## Oryza sativa aldehyde dehydrogenase (NAD(+)) (OJ1344_B01.27-1)

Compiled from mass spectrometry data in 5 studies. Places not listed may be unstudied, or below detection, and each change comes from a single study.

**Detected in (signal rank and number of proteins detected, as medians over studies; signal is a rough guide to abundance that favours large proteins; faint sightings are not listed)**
* seed  no. 280 of 6000 (1 study)
* seedling  no. 430 of 4200 (1 study)
* cultured cells  no. 310 of 1900 (1 study)
* leaf  no. 890 of 7800 (3 studies, 390 to 1100)

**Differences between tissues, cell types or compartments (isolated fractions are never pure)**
* Oryza sativa; seed vs leaf: 1.9× higher (n=3)